## PALM3 (Paralemmin 3) in Sus scrofa

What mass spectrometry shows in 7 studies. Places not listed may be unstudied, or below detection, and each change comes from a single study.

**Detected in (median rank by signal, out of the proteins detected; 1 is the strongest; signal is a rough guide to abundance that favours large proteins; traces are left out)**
- liver [rank 1100 of 5600 (1 study)]
- kidney [rank 910 of 3300 (1 study)]
- glomerulus [rank 830 of 1400 (1 study)]
- endometrium [rank 2800 of 5100 (1 study)]
- pancreas [rank 3200 of 6500 (2 studies, 2600 to 3800)]

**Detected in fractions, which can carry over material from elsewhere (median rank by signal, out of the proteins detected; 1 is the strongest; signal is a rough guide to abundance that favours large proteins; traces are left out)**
- gastric parietal cells, tubulovesicles [rank 260 of 2400 (1 study)]
- gastric parietal cells, stimulation-associated vesicles [rank 270 of 2400 (1 study)]